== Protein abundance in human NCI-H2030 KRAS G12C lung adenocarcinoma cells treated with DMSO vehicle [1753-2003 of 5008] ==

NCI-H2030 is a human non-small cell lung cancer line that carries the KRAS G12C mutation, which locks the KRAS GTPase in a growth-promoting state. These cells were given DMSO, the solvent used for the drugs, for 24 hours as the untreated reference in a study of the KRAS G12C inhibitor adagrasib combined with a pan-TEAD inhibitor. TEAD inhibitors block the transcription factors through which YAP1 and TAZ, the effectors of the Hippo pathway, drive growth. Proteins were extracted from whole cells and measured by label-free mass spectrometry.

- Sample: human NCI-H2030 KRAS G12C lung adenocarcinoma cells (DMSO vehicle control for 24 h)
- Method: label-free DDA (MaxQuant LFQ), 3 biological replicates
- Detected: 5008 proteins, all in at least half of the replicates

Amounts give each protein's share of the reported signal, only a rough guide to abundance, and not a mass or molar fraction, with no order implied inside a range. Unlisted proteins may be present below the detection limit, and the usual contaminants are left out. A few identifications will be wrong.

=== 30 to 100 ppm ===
gene	accession	description
ACAA1	P09110	3-ketoacyl-CoA thiolase, peroxisomal
ACOX1	Q15067	Peroxisomal acyl-coenzyme A oxidase 1
ACSL4	O60488	Long-chain-fatty-acid--CoA ligase 4
AK1	P00568	Adenylate kinase isoenzyme 1
ANGPTL4	Q9BY76	Angiopoietin-related protein 4
ANLN	Q9NQW6	Anillin
APOO	Q9BUR5	MICOS complex subunit MIC26
ARFGAP1	Q8N6T3	ADP-ribosylation factor GTPase-activating protein 1
ARFGEF2	Q9Y6D5	Brefeldin A-inhibited guanine nucleotide-exchange protein 2
ARMT1	Q9H993	Damage-control phosphatase ARMT1
ATAD1	Q8NBU5	Outer mitochondrial transmembrane helix translocase
ATAD3A	Q9NVI7	ATPase family AAA domain-containing protein 3A
BAG3	O95817	BAG family molecular chaperone regulator 3
BAX	Q07812	Apoptosis regulator BAX
BCAR1	P56945	Breast cancer anti-estrogen resistance protein 1
BCS1L	Q9Y276	Mitochondrial chaperone BCS1
BMS1	Q14692	Ribosome biogenesis protein BMS1 homolog
C11orf98	E9PRG8	Uncharacterized protein C11orf98
CARM1	Q86X55	Histone-arginine methyltransferase CARM1
CARS1	P49589	Cysteine--tRNA ligase, cytoplasmic
CCDC18	Q5T9S5	Coiled-coil domain-containing protein 18
CCDC50	Q8IVM0	Coiled-coil domain-containing protein 50
CDK2	P24941	Cyclin-dependent kinase 2
CHMP4B	Q9H444	Charged multivesicular body protein 4b
CHP1	Q99653	Calcineurin B homologous protein 1
CHTOP	Q9Y3Y2	Chromatin target of PRMT1 protein
CIRBP	Q14011	Cold-inducible RNA-binding protein
CKS1B	P61024	Cyclin-dependent kinases regulatory subunit 1
CLINT1	Q14677	Clathrin interactor 1
CLUH	O75153	Clustered mitochondria protein homolog
CNBP	P62633	CCHC-type zinc finger nucleic acid binding protein
COX7A2L	O14548	Cytochrome c oxidase subunit 7A2-like, mitochondrial
CRKL	P46109	Crk-like protein
CSK	P41240	Tyrosine-protein kinase CSK
CSNK1A1/CSNK1A1L	P48729	Casein kinase I isoform alpha
CTNNBL1	Q8WYA6	Beta-catenin-like protein 1
CTSL	P07711	Procathepsin L
CUL3	Q13618	Cullin-3
CUL4B	Q13620	Cullin-4B
DCTPP1	Q9H773	dCTP pyrophosphatase 1
DCUN1D5	Q9BTE7	DCN1-like protein 5
DDAH1	O94760	N(G),N(G)-dimethylarginine dimethylaminohydrolase 1
DDX23	Q9BUQ8	Probable ATP-dependent RNA helicase DDX23
DHX30	Q7L2E3	ATP-dependent RNA helicase DHX30
DHX38	Q92620	Pre-mRNA-splicing factor ATP-dependent RNA helicase PRP16
DNAJB1	P25685	DnaJ homolog subfamily B member 1
DNAJB4	Q9UDY4	DnaJ homolog subfamily B member 4
DNAJC2	Q99543	DnaJ homolog subfamily C member 2
DTYMK	P23919	Thymidylate kinase
DYNLT3	P51808	Dynein light chain Tctex-type 3
EDF1	O60869	Endothelial differentiation-related factor 1
EIF2B1	Q14232	Translation initiation factor eIF2B subunit alpha
EMC7	Q9NPA0	Endoplasmic reticulum membrane protein complex subunit 7
EPDR1	Q9UM22	Mammalian ependymin-related protein 1
FAM136A	Q96C01	Protein FAM136A
FAM50A	Q14320	Protein FAM50A
FAM83G	A6ND36	Protein FAM83G
FLII	Q13045	Protein flightless-1 homolog
GALK2	Q01415	N-acetylgalactosamine kinase
GBF1	Q92538	Golgi-specific brefeldin A-resistance guanine nucleotide exchange factor 1
GCHFR	P30047	GTP cyclohydrolase 1 feedback regulatory protein
GCLC	P48506	Glutamate--cysteine ligase catalytic subunit
GDAP1	Q8TB36	Ganglioside-induced differentiation-associated protein 1
GEMIN5	Q8TEQ6	Gem-associated protein 5
GFM1	Q96RP9	Elongation factor G, mitochondrial
GGCT	O75223	Gamma-glutamylcyclotransferase
GLA	P06280	Alpha-galactosidase A
GLIPR1	P48060	Glioma pathogenesis-related protein 1
GMPR2	Q9P2T1	GMP reductase 2
GNAI3	P08754	Guanine nucleotide-binding protein G(i) subunit alpha-3
GNL2	Q13823	Nucleolar GTP-binding protein 2
GNS	P15586	N-acetylglucosamine-6-sulfatase
GOPC	Q9HD26	Golgi-associated PDZ and coiled-coil motif-containing protein
GSTK1	Q9Y2Q3	Glutathione S-transferase kappa 1
GSTT1	P30711	Glutathione S-transferase theta-1
GSTZ1	O43708	Maleylacetoacetate isomerase
HMOX2	P30519	Heme oxygenase 2
HNRNPLL	Q8WVV9	Heterogeneous nuclear ribonucleoprotein L-like
HSDL1	Q3SXM5	Inactive hydroxysteroid dehydrogenase-like protein 1
HSPA14	Q0VDF9	Heat shock 70 kDa protein 14
HTRA2	O43464	Serine protease HTRA2, mitochondrial
ICAM1	P05362	Intercellular adhesion molecule 1
IER3IP1	Q9Y5U9	Immediate early response 3-interacting protein 1
ITGA3	P26006	Integrin alpha-3
ITPA	Q9BY32	Inosine triphosphate pyrophosphatase
KGD4	P82909	Alpha-ketoglutarate dehydrogenase component 4
KPNA1	P52294	Importin subunit alpha-5
KRR1	Q13601	KRR1 small subunit processome component homolog
LACTB2	Q53H82	Endoribonuclease LACTB2
LAMP1	P11279	Lysosome-associated membrane glycoprotein 1
LAMTOR1	Q6IAA8	Ragulator complex protein LAMTOR1
LBR	Q14739	Delta(14)-sterol reductase LBR
LEMD2	Q8NC56	LEM domain-containing protein 2
LLGL2	Q6P1M3	LLGL scribble cell polarity complex component 2
LSM2	Q9Y333	U6 snRNA-associated Sm-like protein LSm2
MACROH2A2	Q9P0M6	Core histone macro-H2A.2
MAN2B1	O00754	Lysosomal alpha-mannosidase
MAP1S	Q66K74	Microtubule-associated protein 1S
MAP3K20	Q9NYL2	Mitogen-activated protein kinase kinase kinase 20
MAP4K5	Q9Y4K4	Mitogen-activated protein kinase kinase kinase kinase 5
MCMBP	Q9BTE3	Mini-chromosome maintenance complex-binding protein
MESD	Q14696	LRP chaperone MESD
MOB1A/MOB1B	Q9H8S9	MOB kinase activator 1A
MOB4	Q9Y3A3	MOB-like protein phocein
MPHOSPH10	O00566	U3 small nucleolar ribonucleoprotein protein MPP10
MRE11	P49959	Double-strand break repair protein MRE11
MRI1	Q9BV20	Methylthioribose-1-phosphate isomerase
MRPL15	Q9P015	Large ribosomal subunit protein uL15m
MRPL16	Q9NX20	Large ribosomal subunit protein uL16m
MRPL19	P49406	Large ribosomal subunit protein bL19m
MRPL21	Q7Z2W9	Large ribosomal subunit protein bL21m
MRPL46	Q9H2W6	Large ribosomal subunit protein mL46
MRPS16	Q9Y3D3	Small ribosomal subunit protein bS16m
MRPS7	Q9Y2R9	Small ribosomal subunit protein uS7m
MTA2	O94776	Metastasis-associated protein MTA2
MYCBP	Q99417	c-Myc-binding protein
MYEF2	Q9P2K5	Myelin expression factor 2
MYH14	Q7Z406	Myosin-14
MYO18A	Q92614	Unconventional myosin-XVIIIa
NAT10	Q9H0A0	RNA cytidine acetyltransferase
NDUFA4	O00483	Cytochrome c oxidase subunit NDUFA4
NDUFA8	P51970	NADH dehydrogenase [ubiquinone] 1 alpha subcomplex subunit 8
NDUFA9	Q16795	NADH dehydrogenase [ubiquinone] 1 alpha subcomplex subunit 9, mitochondrial
NDUFB11	Q9NX14	NADH dehydrogenase [ubiquinone] 1 beta subcomplex subunit 11, mitochondrial
NDUFB4	O95168	NADH dehydrogenase [ubiquinone] 1 beta subcomplex subunit 4
NDUFB9	Q9Y6M9	NADH dehydrogenase [ubiquinone] 1 beta subcomplex subunit 9
NDUFS7	O75251	NADH dehydrogenase [ubiquinone] iron-sulfur protein 7, mitochondrial
NEDD4	P46934	E3 ubiquitin-protein ligase NEDD4
NEMF	O60524	Ribosome quality control complex subunit NEMF
NFS1	Q9Y697	Cysteine desulfurase
NIPSNAP2	O75323	Protein NipSnap homolog 2
NNT	Q13423	NAD(P) transhydrogenase, mitochondrial
NOP9	Q86U38	Nucleolar protein 9
NT5C2	P49902	Cytosolic purine 5'-nucleotidase
NUCB2	P80303	Nucleobindin-2
NUP205	Q92621	Nuclear pore complex protein Nup205
NUP210	Q8TEM1	Nuclear pore membrane glycoprotein 210
NUP43	Q8NFH3	Nucleoporin Nup43
OXSR1	O95747	Serine/threonine-protein kinase OSR1
PAF1	Q8N7H5	RNA polymerase II-associated factor 1 homolog
PAK4	O96013	Serine/threonine-protein kinase PAK 4
PAPOLA	P51003	Poly(A) polymerase alpha
PCK2	Q16822	Phosphoenolpyruvate carboxykinase [GTP], mitochondrial
PDCD6	O75340	Programmed cell death protein 6
PFKM	P08237	ATP-dependent 6-phosphofructokinase, muscle type
PGP	A6NDG6	Glycerol-3-phosphate phosphatase
PHF6	Q8IWS0	PHD finger protein 6
PIGS	Q96S52	GPI-anchor transamidase component PIGS
PLAUR	Q03405	Urokinase plasminogen activator surface receptor
PLOD1	Q02809	Procollagen-lysine,2-oxoglutarate 5-dioxygenase 1
PLS1	Q14651	Plastin-1
PMPCA	Q10713	Mitochondrial-processing peptidase subunit alpha
PNN	Q9H307	Pinin
PNPLA6	Q8IY17	Patatin-like phospholipase domain-containing protein 6
PNPT1	Q8TCS8	Polyribonucleotide nucleotidyltransferase 1, mitochondrial
POLD1	P28340	DNA polymerase delta catalytic subunit
POLR1C	O15160	DNA-directed RNA polymerases I and III subunit RPAC1
POR	P16435	NADPH--cytochrome P450 reductase
PPID	Q08752	Peptidyl-prolyl cis-trans isomerase D
PPP1CC	P36873	Serine/threonine-protein phosphatase PP1-gamma catalytic subunit
PPP1R10	Q96QC0	Serine/threonine-protein phosphatase 1 regulatory subunit 10
PPP2R1B	P30154	Serine/threonine-protein phosphatase 2A 65 kDa regulatory subunit A beta isoform
PPP2R5C	Q13362	Serine/threonine-protein phosphatase 2A 56 kDa regulatory subunit gamma isoform
PPP2R5E	Q16537	Serine/threonine-protein phosphatase 2A 56 kDa regulatory subunit epsilon isoform
PPP6C	O00743	Serine/threonine-protein phosphatase 6 catalytic subunit
PRKAG1	P54619	5'-AMP-activated protein kinase subunit gamma-1
PRPF31	Q8WWY3	U4/U6 small nuclear ribonucleoprotein Prp31
PRRC2A	P48634	Protein PRRC2A
PSMD5	Q16401	26S proteasome non-ATPase regulatory subunit 5
PSMD9	O00233	26S proteasome non-ATPase regulatory subunit 9
PSMF1	Q92530	Proteasome inhibitor PI31 subunit
PSMG1	O95456	Proteasome assembly chaperone 1
PSMG3	Q9BT73	Proteasome assembly chaperone 3
PTRH2	Q9Y3E5	Peptidyl-tRNA hydrolase 2, mitochondrial
PURA	Q00577	Transcriptional activator protein Pur-alpha
PWP2	Q15269	Periodic tryptophan protein 2 homolog
QKI	Q96PU8	KH domain-containing RNA-binding protein QKI
RAB5B	P61020	Ras-related protein Rab-5B
RACGAP1	Q9H0H5	Rac GTPase-activating protein 1
RAD23A	P54725	UV excision repair protein RAD23 homolog A
RANBP3	Q9H6Z4	Ran-binding protein 3
RBX1	P62877	E3 ubiquitin-protein ligase RBX1
RCC1L	Q96I51	RCC1-like G exchanging factor-like protein
RCN2	Q14257	Reticulocalbin-2
RFC2	P35250	Replication factor C subunit 2
RFC4	P35249	Replication factor C subunit 4
RMND1	Q9NWS8	Required for meiotic nuclear division protein 1 homolog
ROCK2	O75116	Rho-associated protein kinase 2
RPL26L1	Q9UNX3	Ribosomal protein uL24-like
RRS1	Q15050	Ribosome biogenesis regulatory protein homolog
RSL24D1	Q9UHA3	Probable ribosome biogenesis protein RLP24
SAMM50	Q9Y512	Sorting and assembly machinery component 50 homolog
SAR1B	Q9Y6B6	Small COPII coat GTPase SAR1B
SCAMP1	O15126	Secretory carrier-associated membrane protein 1
SCO1	O75880	Protein SCO1 homolog, mitochondrial
SCP2	P22307	Sterol carrier protein 2
SDF4	Q9BRK5	45 kDa calcium-binding protein
SEC63	Q9UGP8	Translocation protein SEC63 homolog
SH3PXD2B	A1X283	SH3 and PX domain-containing protein 2B
SHC1	P29353	SHC-transforming protein 1
SLC25A12	O75746	Electrogenic aspartate/glutamate antiporter SLC25A12, mitochondrial
SLC35B2	Q8TB61	Adenosine 3'-phospho 5'-phosphosulfate transporter 1
SLC39A7	Q92504	Zinc transporter SLC39A7
SLK	Q9H2G2	STE20-like serine/threonine-protein kinase
SNTB2	Q13425	Beta-2-syntrophin
SOAT1	P35610	Sterol O-acyltransferase 1
SPAG1	Q07617	Sperm-associated antigen 1
SQSTM1	Q13501	Sequestosome-1
SRPRA	P08240	Signal recognition particle receptor subunit alpha
STIM1	Q13586	Stromal interaction molecule 1
STT3B	Q8TCJ2	Dolichyl-diphosphooligosaccharide--protein glycosyltransferase subunit STT3B
SUGP2	Q8IX01	SURP and G-patch domain-containing protein 2
SYAP1	Q96A49	Synapse-associated protein 1
SYNE2	Q8WXH0	Nesprin-2
SYNGR2	O43760	Synaptogyrin-2
TCOF1	Q13428	Treacle protein
TGFBI	Q15582	Transforming growth factor-beta-induced protein ig-h3
TGOLN2	O43493	Trans-Golgi network integral membrane protein 2
TIMM44	O43615	Mitochondrial import inner membrane translocase subunit TIM44
TIMM50	Q3ZCQ8	Mitochondrial import inner membrane translocase subunit TIM50
TIMM9	Q9Y5J7	Mitochondrial import inner membrane translocase subunit Tim9
TK1	P04183	Thymidine kinase, cytosolic
TM9SF2	Q99805	Transmembrane 9 superfamily member 2
TMED5	Q9Y3A6	Transmembrane emp24 domain-containing protein 5
TMEM126A	Q9H061	Transmembrane protein 126A
TMEM14C	Q9P0S9	Transmembrane protein 14C
TMEM263	Q8WUH6	Transmembrane protein 263
TMX2	Q9Y320	Thioredoxin-related transmembrane protein 2
TMX3	Q96JJ7	Protein disulfide-isomerase TMX3
TP53BP1	Q12888	TP53-binding protein 1
TRIM16	O95361	Tripartite motif-containing protein 16
TRIP12	Q14669	E3 ubiquitin-protein ligase TRIP12
TSR1	Q2NL82	Pre-rRNA-processing protein TSR1 homolog
TTC1	Q99614	Tetratricopeptide repeat protein 1
TXLNA	P40222	Alpha-taxilin
TXNDC12	O95881	Thioredoxin domain-containing protein 12
TYMS	P04818	Thymidylate synthase
U2SURP	O15042	U2 snRNP-associated SURP motif-containing protein
UBE2L6	O14933	Ubiquitin/ISG15-conjugating enzyme E2 L6
UBE4A	Q14139	Ubiquitin conjugation factor E4 A
UBLCP1	Q8WVY7	Ubiquitin-like domain-containing CTD phosphatase 1
UBQLN1	Q9UMX0	Ubiquilin-1
UQCRH	P07919	Cytochrome b-c1 complex subunit 6, mitochondrial
UTP14A	Q9BVJ6	U3 small nucleolar RNA-associated protein 14 homolog A
VPS4B	O75351	Vacuolar protein sorting-associated protein 4B
WASL	O00401	Actin nucleation-promoting factor WASL
WDR75	Q8IWA0	WD repeat-containing protein 75
WDR82	Q6UXN9	WD repeat-containing protein 82
XPOT	O43592	Exportin-T
YLPM1	P49750	YLP motif-containing protein 1
YTHDC1	Q96MU7	YTH domain-containing protein 1